Title: Equus caballus SEPHS1 Selenide, water dikinase 1

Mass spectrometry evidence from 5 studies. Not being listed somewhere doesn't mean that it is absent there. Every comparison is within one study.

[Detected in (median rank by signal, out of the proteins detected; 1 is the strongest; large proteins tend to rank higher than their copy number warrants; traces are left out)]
myofibroblasts  no. 820 of 3200 (1 study)
superficial digital flexor tendon  no. 1400 of 4600 (1 study)
articular cartilage  no. 1200 of 3000 (1 study)
common digital extensor tendon  no. 1400 of 3800 (1 study)
endometrium  no. 1100 of 2000 (1 study)
deep digital flexor tendon  no. 1700 of 3900 (1 study)
right atrium  no. 2200 of 4800 (1 study)
right ventricle  no. 2400 of 4600 (1 study)
left ventricle  no. 2300 of 4500 (1 study)
left atrium  no. 2600 of 4500 (1 study)